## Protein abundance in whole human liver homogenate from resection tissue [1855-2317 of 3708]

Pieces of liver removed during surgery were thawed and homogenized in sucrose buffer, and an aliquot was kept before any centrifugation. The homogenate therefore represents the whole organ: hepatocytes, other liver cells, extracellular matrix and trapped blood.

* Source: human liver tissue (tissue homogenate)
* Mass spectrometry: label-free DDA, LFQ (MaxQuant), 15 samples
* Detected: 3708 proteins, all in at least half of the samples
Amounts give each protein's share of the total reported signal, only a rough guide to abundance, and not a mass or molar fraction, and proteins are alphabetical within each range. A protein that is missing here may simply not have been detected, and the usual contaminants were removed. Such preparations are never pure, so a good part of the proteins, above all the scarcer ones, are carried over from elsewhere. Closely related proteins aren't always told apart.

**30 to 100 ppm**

| Gene | Protein |
| --- | --- |
| ABCB1 | ATP-dependent translocase ABCB1 |
| ACOX3 | Peroxisomal acyl-coenzyme A oxidase 3 |
| ADAR | Double-stranded RNA-specific adenosine deaminase |
| AGK | Acylglycerol kinase, mitochondrial |
| AHCYL1 | S-adenosylhomocysteine hydrolase-like protein 1 |
| AIF1 | Allograft inflammatory factor 1 |
| ARHGEF10L | Rho guanine nucleotide exchange factor 10-like protein |
| C1QB | Complement C1q subcomponent subunit B |
| CAMK2G | Calcium/calmodulin-dependent protein kinase type II subunit gamma |
| CCDC90B | Coiled-coil domain-containing protein 90B, mitochondrial |
| CDS2 | Phosphatidate cytidylyltransferase 2 |
| COPZ1 | Coatomer subunit zeta-1 |
| CRKL | Crk-like protein |
| DCAF11 | DDB1- and CUL4-associated factor 11 |
| DDC | Aromatic-L-amino-acid decarboxylase |
| DNAJA3 | DnaJ homolog subfamily A member 3, mitochondrial |
| DPP9 | Dipeptidyl peptidase 9 |
| FHL1 | Four and a half LIM domains protein 1 |
| GPNMB | Transmembrane glycoprotein NMB |
| GPS1 | COP9 signalosome complex subunit 1 |
| HCLS1 | Hematopoietic lineage cell-specific protein |
| HDDC3 | Guanosine-3',5'-bis(diphosphate) 3'-pyrophosphohydrolase MESH1 |
| IDH3B | Isocitrate dehydrogenase [NAD] subunit beta, mitochondrial |
| IGKV4-1 | Immunoglobulin kappa variable 4-1 |
| IPO7 | Importin-7 |
| MCTS1 | Malignant T-cell-amplified sequence 1 |
| MT-ND5 | NADH-ubiquinone oxidoreductase chain 5 |
| MYO6 | Unconventional myosin-VI |
| NDUFB11 | NADH dehydrogenase [ubiquinone] 1 beta subcomplex subunit 11, mitochondrial |
| NDUFB5 | NADH dehydrogenase [ubiquinone] 1 beta subcomplex subunit 5, mitochondrial |
| NPLOC4 | Nuclear protein localization protein 4 homolog |
| OXSR1 | Serine/threonine-protein kinase OSR1 |
| PEX11G | Peroxisomal membrane protein 11C |
| PML | Protein PML |
| PRKCA | Protein kinase C alpha type |
| PSMF1 | Proteasome inhibitor PI31 subunit |
| RAB21 | Ras-related protein Rab-21 |
| RAP2C/RAP2A | Ras-related protein Rap-2c |
| RHOG | Rho-related GTP-binding protein RhoG |
| SCRIB | Protein scribble homolog |
| SERPINF1 | Pigment epithelium-derived factor |
| SLC22A7 | Solute carrier family 22 member 7 |
| SLC25A42 | Mitochondrial coenzyme A transporter SLC25A42 |
| SNRPD1 | Small nuclear ribonucleoprotein Sm D1 |
| SPAG9 | C-Jun-amino-terminal kinase-interacting protein 4 |
| TXN2 | Thioredoxin, mitochondrial |
| U2AF1 | Splicing factor U2AF 35 kDa subunit |
| VAV2 | Guanine nucleotide exchange factor VAV2 |

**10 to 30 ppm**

| Gene | Protein name |
| --- | --- |
| AARS2 | Alanine--tRNA ligase, mitochondrial |
| ABCB10 | ATP-binding cassette sub-family B member 10, mitochondrial |
| ABCB7 | Iron-sulfur clusters transporter ABCB7, mitochondrial |
| ABCB8 | Mitochondrial potassium channel ATP-binding subunit |
| ABCC3 | ATP-binding cassette sub-family C member 3 |
| ABCF1 | ATP-binding cassette sub-family F member 1 |
| ABHD11 | sn-1-specific diacylglycerol lipase ABHD11 |
| ABHD15 | Protein ABHD15 |
| ABHD16A | Phosphatidylserine lipase ABHD16A |
| ABRACL | Costars family protein ABRACL |
| ACAD10 | Acyl-CoA dehydrogenase family member 10 |
| ACAT1 |  |
| ACBD3 | Golgi resident protein GCP60 |
| ACMSD | 2-amino-3-carboxymuconate-6-semialdehyde decarboxylase |
| ACOT12 | Acetyl-coenzyme A thioesterase |
| ACSL3 | Fatty acid CoA ligase Acsl3 |
| ACYP2 | Acylphosphatase-2 |
| ADPRS | ADP-ribosylhydrolase ARH3 |
| ADSS1 | Adenylosuccinate synthetase isozyme 1 |
| AGPAT2 | 1-acyl-sn-glycerol-3-phosphate acyltransferase beta |
| AKAP1 | A-kinase anchor protein 1, mitochondrial |
| AKAP12 | A-kinase anchor protein 12 |
| AKR1B10 | Aldo-keto reductase family 1 member B10 |
| AKT1 | RAC-alpha serine/threonine-protein kinase |
| ALYREF | THO complex subunit 4 |
| ANP32B | Acidic leucine-rich nuclear phosphoprotein 32 family member B |
| AP3D1 | AP-3 complex subunit delta-1 |
| APOL3 | Apolipoprotein L3 |
| APOOL | MICOS complex subunit MIC27 |
| ARAF | Serine/threonine-protein kinase A-Raf |
| ARFIP1 | Arfaptin-1 |
| ARPC5L | Actin-related protein 2/3 complex subunit 5-like protein |
| ARRB1 | Beta-arrestin-1 |
| ARSD | Arylsulfatase D |
| ATAD1 | Outer mitochondrial transmembrane helix translocase |
| ATOX1 | Copper transport protein ATOX1 |
| ATP6V1G1 | V-type proton ATPase subunit G 1 |
| ATPAF2 | ATP synthase mitochondrial F1 complex assembly factor 2 |
| BAG2 | BAG family molecular chaperone regulator 2 |
| BAX | Apoptosis regulator BAX |
| BCAM | Basal cell adhesion molecule |
| BIN1 | Myc box-dependent-interacting protein 1 |
| BLVRA | Biliverdin reductase A |
| BPGM | Bisphosphoglycerate mutase |
| BROX | BRO1 domain-containing protein BROX |
| BTF3L4 | Transcription factor BTF3 homolog 4 |
| BUB3 | Mitotic checkpoint protein BUB3 |
| C1QC | Complement C1q subcomponent subunit C |
| C6 | Complement component C6 |
| C8A | Complement component C8 alpha chain |
| C8B | Complement component C8 beta chain |
| CAB39 | Calcium-binding protein 39 |
| CAD | Multifunctional protein CAD |
| CAMK1 | Calcium/calmodulin-dependent protein kinase type 1 |
| CAMP | Cathelicidin antimicrobial peptide |
| CAPG | Macrophage-capping protein |
| CAPN5 | Calpain-5 |
| CARS1 | Cysteine--tRNA ligase, cytoplasmic |
| CARS2 | Probable cysteine--tRNA ligase, mitochondrial |
| CASK | Peripheral plasma membrane protein CASK |
| CCDC22 | Coiled-coil domain-containing protein 22 |
| CD47 | Leukocyte surface antigen CD47 |
| CD82 | CD82 antigen |
| CDC42BPB | Serine/threonine-protein kinase MRCK beta |
| CDC5L | Cell division cycle 5-like protein |
| CDH2 | Cadherin-2 |
| CDV3 | Protein CDV3 homolog |
| CEACAM1 | Cell adhesion molecule CEACAM1 |
| CHCHD4 | Mitochondrial intermembrane space import and assembly protein 40 |
| CHCHD6 | MICOS complex subunit MIC25 |
| CHID1 | Chitinase domain-containing protein 1 |
| CHMP2A | Charged multivesicular body protein 2a |
| CHMP4B | Charged multivesicular body protein 4b |
| CHMP5 | Charged multivesicular body protein 5 |
| CIRBP | Cold-inducible RNA-binding protein |
| CISD3 | CDGSH iron-sulfur domain-containing protein 3, mitochondrial |
| CLMN | Calmin |
| CLPB | Mitochondrial disaggregase |
| COPS2 | COP9 signalosome complex subunit 2 |
| COPS3 | COP9 signalosome complex subunit 3 |
| COQ8A | Atypical kinase COQ8A, mitochondrial |
| CORO7 | Coronin-7 |
| COX7C | Cytochrome c oxidase subunit 7C, mitochondrial |
| CPQ | Carboxypeptidase Q |
| CPSF6 | Cleavage and polyadenylation specificity factor subunit 6 |
| CREG1 | Protein CREG1 |
| CROT | Peroxisomal carnitine O-octanoyltransferase |
| CTSL | Procathepsin L |
| CTSS | Cathepsin S |
| CUL1 | Cullin-1 |
| CUL2 | Cullin-2 |
| CUL3 | Cullin-3 |
| CUL4A | Cullin-4A |
| CUL5 | Cullin-5 |
| CYBC1 | Cytochrome b-245 chaperone 1 |
| CYP2C18 | Cytochrome P450 2C18 |
| CYP4F12 | Cytochrome P450 4F12 |
| CZIB | CXXC motif containing zinc binding protein |
| D2HGDH | D-2-hydroxyglutarate dehydrogenase, mitochondrial |
| DARS2 | Aspartate--tRNA ligase, mitochondrial |
| DCUN1D1 | DCN1-like protein 1 |
| DDX46 | Probable ATP-dependent RNA helicase DDX46 |
| DDX5 | Probable ATP-dependent RNA helicase DDX5 |
| DDX6 | Probable ATP-dependent RNA helicase DDX6 |
| DEK | Protein DEK |
| DERL1 | Derlin-1 |
| DFFA | DNA fragmentation factor subunit alpha |
| DHRS2 | Dehydrogenase/reductase SDR family member 2, mitochondrial |
| DHRS7B | Dehydrogenase/reductase SDR family member 7B |
| DKC1 | H/ACA ribonucleoprotein complex subunit DKC1 |
| DMD | Dystrophin |
| DNAJC25 | DnaJ homolog subfamily C member 25 |
| DNAJC3 | DnaJ homolog subfamily C member 3 |
| DNAJC7 | DnaJ homolog subfamily C member 7 |
| DNAJC8 | DnaJ homolog subfamily C member 8 |
| DPAGT1 | UDP-N-acetylglucosamine--dolichyl-phosphate N-acetylglucosaminephosphotransferase |
| DRG1 | Developmentally-regulated GTP-binding protein 1 |
| DTX3L | E3 ubiquitin-protein ligase DTX3L |
| EARS2 | Nondiscriminating glutamyl-tRNA synthetase EARS2, mitochondrial |
| EEFSEC | Selenocysteine-specific elongation factor |
| EFHD2 | EF-hand domain-containing protein D2 |
| EIF2B4 | Translation initiation factor eIF2B subunit delta |
| EIF3K | Eukaryotic translation initiation factor 3 subunit K |
| EIF4E | Eukaryotic translation initiation factor 4E |
| EIF4G2 | Eukaryotic translation initiation factor 4 gamma 2 |
| EMC1 | ER membrane protein complex subunit 1 |
| EMD | Emerin |
| ENOSF1 | Mitochondrial enolase superfamily member 1 |
| EPN1 | Epsin-1 |
| EPS15 | Epidermal growth factor receptor substrate 15 |
| ESPN | Espin |
| ESYT2 | Extended synaptotagmin-2 |
| F7 | Coagulation factor VII |
| FARSA | Phenylalanine--tRNA ligase alpha subunit |
| FBN1 | Fibrillin-1 |
| FCGR2B | Low affinity immunoglobulin gamma Fc region receptor II-b |
| FCGRT | IgG receptor FcRn large subunit p51 |
| FCSK | L-fucose kinase |
| FKBP11 | Peptidyl-prolyl cis-trans isomerase FKBP11 |
| FKBP8 | Peptidyl-prolyl cis-trans isomerase FKBP8 |
| FN3KRP | Ketosamine-3-kinase |
| FNDC3A | Fibronectin type-III domain-containing protein 3A |
| FUCA2 | Plasma alpha-L-fucosidase |
| FUS | RNA-binding protein FUS |
| G3BP2 | Ras GTPase-activating protein-binding protein 2 |
| GAK | Cyclin-G-associated kinase |
| GALNT2 | Polypeptide N-acetylgalactosaminyltransferase 2 |
| GCLM | Glutamate--cysteine ligase regulatory subunit |
| GET3 | ATPase GET3 |
| GHDC | GH3 domain-containing protein |
| GIMAP4 | GTPase IMAP family member 4 |
| GJB1 | Gap junction beta-1 protein |
| GMDS | GDP-mannose 4,6 dehydratase |
| GMFB | Glia maturation factor beta |
| GNA13 | Guanine nucleotide-binding protein subunit alpha-13 |
| GNAI1 | Guanine nucleotide-binding protein G(i) subunit alpha-1 |
| GNAI3 | Guanine nucleotide-binding protein G(i) subunit alpha-3 |
| GNB2 | Guanine nucleotide-binding protein G(I)/G(S)/G(T) subunit beta-2 |
| GNG7 | Guanine nucleotide-binding protein G(I)/G(S)/G(O) subunit gamma-7 |
| GOLGB1 | Golgin subfamily B member 1 |
| GOLT1B | Vesicle transport protein GOT1B |
| GRB2 | Growth factor receptor-bound protein 2 |
| GSTT2B/GSTT2 | Glutathione S-transferase theta-2B |
| GTF2I | General transcription factor II-I |
| GYS1 | Glycogen [starch] synthase, muscle |
| HECTD1 | E3 ubiquitin-protein ligase HECTD1 |
| HLA-B | HLA class I histocompatibility antigen, B alpha chain |
| HM13 | Signal peptide peptidase |
| HMGB2 | High mobility group protein B2 |
| HMGN5 | High mobility group nucleosome-binding domain-containing protein 5 |
| HMOX2 | Heme oxygenase 2 |
| HNRNPUL1 | Heterogeneous nuclear ribonucleoprotein U-like protein 1 |
| HSD17B7 | 3-keto-steroid reductase/17-beta-hydroxysteroid dehydrogenase 7 |
| HSD3B7 | 3 beta-hydroxysteroid dehydrogenase type 7 |
| HSPH1 | Heat shock protein 105 kDa |
| HYI | Putative hydroxypyruvate isomerase |
| ICAM1 | Intercellular adhesion molecule 1 |
| IFITM3 | Interferon-induced transmembrane protein 3 |
| IGFALS | Insulin-like growth factor-binding protein complex acid labile subunit |
| IGKV1-5 | Immunoglobulin kappa variable 1-5 |
| IGKV2-30/IGKV2D-30 | Immunoglobulin kappa variable 2-30 |
| IREB2 | Iron-responsive element-binding protein 2 |
| ISG15 | Ubiquitin-like protein ISG15 |
| IST1 | IST1 homolog |
| ITGA9 | Integrin alpha-9 |
| ITPRID2 | Protein ITPRID2 |
| IYD | Iodotyrosine deiodinase 1 |
| JCHAIN | Immunoglobulin J chain |
| KDSR | 3-ketodihydrosphingosine reductase |
| KIAA2013 | Uncharacterized protein KIAA2013 |
| KIF13B | Kinesin-like protein KIF13B |
| KLC4 | Kinesin light chain 4 |
| KLKB1 | Plasma kallikrein |
| KPNA1 | Importin subunit alpha-5 |
| KPNA3 | Importin subunit alpha-4 |
| LANCL1 | Glutathione S-transferase LANCL1 |
| LBR | Delta(14)-sterol reductase LBR |
| LCN2 | Neutrophil gelatinase-associated lipocalin |
| LDAH | Lipid droplet-associated hydrolase |
| LGALS3 | Galectin-3 |
| LIMS2 | LIM and senescent cell antigen-like-containing domain protein 2 |
| LRG1 | Leucine-rich alpha-2-glycoprotein |
| LSM7 | U6 snRNA-associated Sm-like protein LSm7 |
| LSP1 | Lymphocyte-specific protein 1 |
| LSR | Lipolysis-stimulated lipoprotein receptor |
| LZIC | Protein LZIC |
| M6PR | Cation-dependent mannose-6-phosphate receptor |
| MAIP1 | m-AAA protease-interacting protein 1, mitochondrial |
| MAN2B1 | Lysosomal alpha-mannosidase |
| MAP1S | Microtubule-associated protein 1S |
| MAPK14 | Mitogen-activated protein kinase 14 |
| MAPRE2 | Microtubule-associated protein RP/EB family member 2 |
| MAVS | Mitochondrial antiviral-signaling protein |
| ME2 | NAD-dependent malic enzyme, mitochondrial |
| METAP2 | Methionine aminopeptidase 2 |
| MFN2 | Mitofusin-2 |
| MGMT | Methylated-DNA--protein-cysteine methyltransferase |
| MIX23 | Protein MIX23 |
| MMP9 | Matrix metalloproteinase-9 |
| MPDZ | Multiple PDZ domain protein |
| MPP1 | 55 kDa erythrocyte membrane protein |
| MSMO1 | Methylsterol monooxygenase 1 |
| MT-CO1 | Cytochrome c oxidase subunit 1 |
| MT-CYB | Cytochrome b |
| MT-ND1 | NADH-ubiquinone oxidoreductase chain 1 |
| MT-ND4 | NADH-ubiquinone oxidoreductase chain 4 |
| MYBBP1A | Myb-binding protein 1A |
| MYO1D | Unconventional myosin-Id |
| NAA50 | N-alpha-acetyltransferase 50 |
| NADSYN1 | Glutamine-dependent NAD(+) synthetase |
| NAP1L4 | Nucleosome assembly protein 1-like 4 |
| NARS2 | Asparaginyl-tRNA synthetase |
| NAXD | ATP-dependent (S)-NAD(P)H-hydrate dehydratase |
| NCKAP1 | Nck-associated protein 1 |
| NDUFA3 | NADH dehydrogenase [ubiquinone] 1 alpha subcomplex subunit 3 |
| NDUFB3 | NADH dehydrogenase [ubiquinone] 1 beta subcomplex subunit 3 |
| NDUFB7 | NADH dehydrogenase [ubiquinone] 1 beta subcomplex subunit 7 |
| NDUFC2/NDUFC2-KCTD14 | NADH dehydrogenase [ubiquinone] 1 subunit C2 |
| NDUFS5 | NADH dehydrogenase [ubiquinone] iron-sulfur protein 5 |
| NDUFS6 | NADH dehydrogenase [ubiquinone] iron-sulfur protein 6, mitochondrial |
| NECAP2 | Adaptin ear-binding coat-associated protein 2 |
| NEK9 | Serine/threonine-protein kinase Nek9 |
| NFIC | Nuclear factor 1 C-type |
| NFS1 | Cysteine desulfurase |
| NHLRC2 | NHL repeat-containing protein 2 |
| NID1 | Nidogen-1 |
| NID2 | Nidogen-2 |
| NLRX1 | NLR family member X1 |
| NME3 | Nucleoside diphosphate kinase 3 |
| NMRAL1 | NmrA-like family domain-containing protein 1 |
| NOC3L | Nucleolar complex protein 3 homolog |
| NRAS/HRAS | GTPase NRas |
| NT5C | 5'(3')-deoxyribonucleotidase, cytosolic type |
| NT5E | 5'-nucleotidase |
| NUBP2 | Cytosolic Fe-S cluster assembly factor NUBP2 |
| NUDT21 | Cleavage and polyadenylation specificity factor subunit 5 |
| NUMA1 | Nuclear mitotic apparatus protein 1 |
| NUP210 | Nuclear pore membrane glycoprotein 210 |
| ODR4 | Protein odr-4 homolog |
| OGFR | Opioid growth factor receptor |
| OPA3 | Optic atrophy 3 protein |
| OS9 | Protein OS-9 |
| OSGEP | tRNA N6-adenosine threonylcarbamoyltransferase |
| OSTC | Oligosaccharyltransferase complex subunit OSTC |
| OXSM | 3-oxoacyl-[acyl-carrier-protein] synthase, mitochondrial |
| PABPN1/BCL2L2 | Polyadenylate-binding protein 2 |
| PAFAH1B2 | Platelet-activating factor acetylhydrolase IB subunit alpha2 |
| PAFAH1B3 | Platelet-activating factor acetylhydrolase IB subunit alpha1 |
| PAK2 | Serine/threonine-protein kinase PAK 2 |
| PALMD | Palmdelphin |
| PARP9 | Protein mono-ADP-ribosyltransferase PARP9 |
| PCTP | Phosphatidylcholine transfer protein |
| PDXDC1 | Pyridoxal-dependent decarboxylase domain-containing protein 1 |
| PEA15 | Astrocytic phosphoprotein PEA-15 |
| PEF1 | Peflin |
| PGLYRP2 | N-acetylmuramoyl-L-alanine amidase |
| PLAA | Phospholipase A-2-activating protein |
| PLIN1 | Perilipin-1 |
| PMM2 | Phosphomannomutase 2 |
| PNKD | Probable thioesterase PNKD |
| PNPLA6 | Patatin-like phospholipase domain-containing protein 6 |
| PPOX | Protoporphyrinogen oxidase |
| PPP1CB | Serine/threonine-protein phosphatase PP1-beta catalytic subunit |
| PPP2R2A | Serine/threonine-protein phosphatase 2A 55 kDa regulatory subunit B alpha isoform |
| PPP6C | Serine/threonine-protein phosphatase 6 catalytic subunit |
| PRCP | Lysosomal Pro-X carboxypeptidase |
| PREB | Guanine nucleotide-exchange factor SEC12 |
| PROS1 | Vitamin K-dependent protein S |
| PRPSAP2 | Phosphoribosyl pyrophosphate synthase-associated protein 2 |
| PSPH | Phosphoserine phosphatase |
| PTDSS1 | Phosphatidylserine synthase 1 |
| PTGR3 | Prostaglandin reductase 3 |
| PTRH2 | Peptidyl-tRNA hydrolase 2, mitochondrial |
| PURB | Transcriptional regulator protein Pur-beta |
| RAB13 | Ras-related protein Rab-13 |
| RAB32 | Ras-related protein Rab-32 |
| RAB3GAP2 | Rab3 GTPase-activating protein non-catalytic subunit |
| RAB5B | Ras-related protein Rab-5B |
| RALA | Ras-related protein Ral-A |
| RALB | Ras-related protein Ral-B |
| RANGAP1 | Ran GTPase-activating protein 1 |
| RBM39 | RNA-binding protein 39 |
| RBM8A | RNA-binding protein 8A |
| RCC1 | Regulator of chromosome condensation |
| RELA | Transcription factor p65 |
| RHOT2 | Mitochondrial Rho GTPase 2 |
| RMDN1 | Regulator of microtubule dynamics protein 1 |
| RNF170 | E3 ubiquitin-protein ligase RNF170 |
| RNF213 | E3 ubiquitin-protein ligase RNF213 |
| RO60 | RNA-binding protein RO60 |
| RPRD1B | Regulation of nuclear pre-mRNA domain-containing protein 1B |
| RPS4Y1 | Small ribosomal subunit protein eS4, Y isoform 1 |
| RRAS2 | Ras-related protein R-Ras2 |
| RSL1D1 | Ribosomal L1 domain-containing protein 1 |
| S100A13 | Protein S100-A13 |
| SARNP | SAP domain-containing ribonucleoprotein |
| SARS2 | Serine--tRNA ligase, mitochondrial |
| SCAMP2 | Secretory carrier-associated membrane protein 2 |
| SCO2 | Protein SCO2 homolog, mitochondrial |
| SCPEP1 | Retinoid-inducible serine carboxypeptidase |
| SCYL1 | N-terminal kinase-like protein |
| SDF2L1 | Stromal cell-derived factor 2-like protein 1 |
| SDR39U1 | Epimerase family protein SDR39U1 |
| SEC11C | Signal peptidase complex catalytic subunit SEC11C |
| SEC16A | Protein transport protein Sec16A |
| SEC23B | Protein transport protein Sec23B |
| SEC23IP | SEC23-interacting protein |
| SELENOF | Selenoprotein F |
| SEPHS1 | Selenide, water dikinase 1 |
| SERPINA4 | Kallistatin |
| SERPINB9 | Serpin B9 |
| SF1 | Splicing factor 1 |
| SF3A1 | Splicing factor 3A subunit 1 |
| SH3BGRL | Adapter SH3BGRL |
| SHFL | Shiftless antiviral inhibitor of ribosomal frameshifting protein |
| SIRT5 | NAD-dependent protein deacylase sirtuin-5, mitochondrial |
| SLC13A5 | Na(+)/citrate cotransporter |
| SLC16A1 | Monocarboxylate transporter 1 |
| SLC16A2 | Monocarboxylate transporter 8 |
| SLC22A9 | Organic anion transporter 7 |
| SLC25A22 | Mitochondrial glutamate carrier 1 |
| SLC26A1 | Sulfate anion transporter 1 |
| SLC2A1 | Solute carrier family 2, facilitated glucose transporter member 1 |
| SLC35F6 | Solute carrier family 35 member F6 |
| SLC39A14 | Metal cation symporter ZIP14 |
| SLC39A7 | Zinc transporter SLC39A7 |
| SMC1A | Structural maintenance of chromosomes protein 1A |
| SNCA | Alpha-synuclein |
| SNRPA1 | U2 small nuclear ribonucleoprotein A' |
| SNRPE | Small nuclear ribonucleoprotein E |
| SNX6 | Sorting nexin-6 |
| SNX9 | Sorting nexin-9 |
| SOD3 | Extracellular superoxide dismutase [Cu-Zn] |
| SORBS3 | Vinexin |
| SPATS2L | SPATS2-like protein |
| SPCS1 | Signal peptidase complex subunit 1 |
| SRD5A2 | 3-oxo-5-alpha-steroid 4-dehydrogenase 2 |
| SRP9 | Signal recognition particle 9 kDa protein |
| SRSF10 | Serine/arginine-rich splicing factor 10 |
| STAT2 | Signal transducer and activator of transcription 2 |
| STXBP2 | Syntaxin-binding protein 2 |
| SULT1A2 | Sulfotransferase 1A2 |
| SUMO2 | Small ubiquitin-related modifier 2 |
| SUN2 | SUN domain-containing protein 2 |
| SYNE2 | Nesprin-2 |
| SYPL1 | Synaptophysin-like protein 1 |
| SYVN1 | E3 ubiquitin-protein ligase synoviolin |
| TAPBP | Tapasin |
| TBC1D17 | TBC1 domain family member 17 |
| TBC1D9B | TBC1 domain family member 9B |
| TBCB | Tubulin-folding cofactor B |
| TBXAS1 | Thromboxane-A synthase |
| TFRC | Transferrin receptor protein 1 |
| THBS1 | Thrombospondin-1 |
| TINAGL1 | Tubulointerstitial nephritis antigen-like |
| TJP1 | Tight junction protein 1 |
| TLCD4 | TLC domain-containing protein 4 |
| TM9SF3 | Transmembrane 9 superfamily member 3 |
| TMED1 | Transmembrane emp24 domain-containing protein 1 |
| TMEM120A | Transmembrane protein 120A |
| TMSB10 | Thymosin beta-10 |
| TNS2 | Tensin-2 |
| TNXB |  |
| TOMM22 | Mitochondrial import receptor subunit TOM22 homolog |
| TOMM40 | Mitochondrial import receptor subunit TOM40 homolog |
| TOMM7 | Mitochondrial import receptor subunit TOM7 homolog |
| TPM2 | Tropomyosin beta chain |
| TRMT10C | tRNA methyltransferase 10 homolog C |
| TTN | Titin |
| TXNDC12 | Thioredoxin domain-containing protein 12 |
| UBA2 | SUMO-activating enzyme subunit 2 |
| UBA5 | Ubiquitin-like modifier-activating enzyme 5 |
| UBA7 | Ubiquitin-like modifier-activating enzyme 7 |
| UBE2K | Ubiquitin-conjugating enzyme E2 K |
| UBE2V2 | Ubiquitin-conjugating enzyme E2 variant 2 |
| UBE4A | Ubiquitin conjugation factor E4 A |
| UBXN1 | UBX domain-containing protein 1 |
| UFC1 | Ubiquitin-fold modifier-conjugating enzyme 1 |
| UFSP2 | Ufm1-specific protease 2 |
| UNC45A | Protein unc-45 homolog A |
| UQCRH/UQCRHL | Cytochrome b-c1 complex subunit 6, mitochondrial |
| USP15 | Ubiquitin carboxyl-terminal hydrolase 15 |
| USP47 | Ubiquitin carboxyl-terminal hydrolase 47 |
| USP7 | Ubiquitin carboxyl-terminal hydrolase 7 |
| UTRN | Utrophin |
| VAC14 | Protein VAC14 homolog |
| VASP | Vasodilator-stimulated phosphoprotein |
| VKORC1L1 | Vitamin K epoxide reductase complex subunit 1-like protein 1 |
| VPS25 | Vacuolar protein-sorting-associated protein 25 |
| VPS52 | Vacuolar protein sorting-associated protein 52 homolog |
| VSNL1 | Visinin-like protein 1 |
| VTA1 | Vacuolar protein sorting-associated protein VTA1 homolog |
| WASHC5 | WASH complex subunit 5 |
| XPNPEP3 | Xaa-Pro aminopeptidase 3 |
| ZMPSTE24 | CAAX prenyl protease 1 homolog |